== Myo31DF, Unconventional myosin ID, Drosophila melanogaster [Q23978] ==

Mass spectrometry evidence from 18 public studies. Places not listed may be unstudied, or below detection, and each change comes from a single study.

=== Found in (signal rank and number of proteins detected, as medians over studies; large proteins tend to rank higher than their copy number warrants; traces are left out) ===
- midgut | rank 180 of 1400 (3 studies, 29 to 350)
- S2R+ cells | rank 880 of 4200 (1 study)
- trachea | rank 370 of 700 (1 study)
- prepupa | rank 1500 of 6900 (1 study)
- larva | rank 1300 of 5100 (2 studies, 1100 to 1500)
- female reproductive tract | rank 1100 of 1700 (1 study)
- whole body | rank 1800 of 4900 (2 studies, 1700 to 2000)
- testis | rank 2300 of 5700 (1 study)
- head | rank 2300 of 5300 (3 studies, 1800 to 3300)

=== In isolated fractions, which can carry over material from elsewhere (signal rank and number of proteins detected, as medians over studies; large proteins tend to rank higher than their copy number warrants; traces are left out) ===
- Kc167 cells, nucleus | rank 480 of 3600 (1 study)
- S2 cells, lipid droplets | rank 1000 of 4100 (1 study)
- L2-4 cells, chromatin | rank 1000 of 3400 (1 study)

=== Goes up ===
- POLγ exonuclease-deficient mtDNA mutator vs tamas wild-type control [fat body of third instar Drosophila melanogaster larvae]: 2.6× (n=4)
- POLγ exonuclease-deficient mtDNA mutator vs tamas wild-type control [whole third instar Drosophila melanogaster larvae]: 1.6× (n=4)

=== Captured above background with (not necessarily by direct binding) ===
- Hrp48-GFP pull-down vs GFP alone [anti-GFP pull-downs from ovaries of transgenic Drosophila melanogaster flies]: quantified only in Hrp48 (n=3)
- Vasa-GFP pull-down vs GFP alone [anti-GFP pull-downs from ovaries of transgenic Drosophila melanogaster flies]: quantified only in Vasa (n=3)
- formaldehyde crosslinked vs non-crosslinked [oligo-dT polyA+ RNA pull-downs from Drosophila S2 cells]: 5.2× (n=3)
- Myc::Ecd wild-type pull-down vs mock [anti-Myc immunoprecipitates from Drosophila melanogaster S2 cells]: 7.1× (n=4)
- Myc::Ecd del34 pull-down vs mock [anti-Myc immunoprecipitates from Drosophila melanogaster S2 cells]: 5.6× (n=4)